== Zea mays LOC100193115 L-ornithine N5-acetyltransferase NATA1 ==

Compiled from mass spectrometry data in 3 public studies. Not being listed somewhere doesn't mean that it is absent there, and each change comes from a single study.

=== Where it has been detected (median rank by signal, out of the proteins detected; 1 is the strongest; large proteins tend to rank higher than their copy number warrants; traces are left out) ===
- root  #1000 of 3700 (2 studies, 900 to 1100)

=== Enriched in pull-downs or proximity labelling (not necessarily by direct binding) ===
- streptavidin pull-downs from shoot apices of maize plants treated with biotin vs streptavidin pull-downs from shoot apices of maize non-transgenic plants treated with biotin; FEA3-TurboID pull-down vs non-transgenic pull-down: quantified only in FEA3-Turbo (n=3)
- streptavidin pull-downs from shoot apices of maize plants treated with biotin vs streptavidin pull-downs from shoot apices of maize non-transgenic plants treated with biotin; BAM1D-TurboID pull-down vs non-transgenic pull-down: quantified only in BAM1D-Turbo (n=3)